Title: pdcd4.L (Programmed cell death protein 4) in Xenopus laevis

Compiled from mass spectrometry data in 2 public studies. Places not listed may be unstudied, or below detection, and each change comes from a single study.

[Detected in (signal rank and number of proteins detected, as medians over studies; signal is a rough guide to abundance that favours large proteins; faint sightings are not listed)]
- oocytes: #1200 of 5100 (1 study)

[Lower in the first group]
- dexamethasone (16 h) vs not induced — Xenopus laevis A6-MCI kidney epithelial cells (inducible Multicilin) — 2.4x (n=3)
- dexamethasone (24 h) vs not induced — Xenopus laevis A6-MCI kidney epithelial cells (inducible Multicilin) — 2.2x (n=3)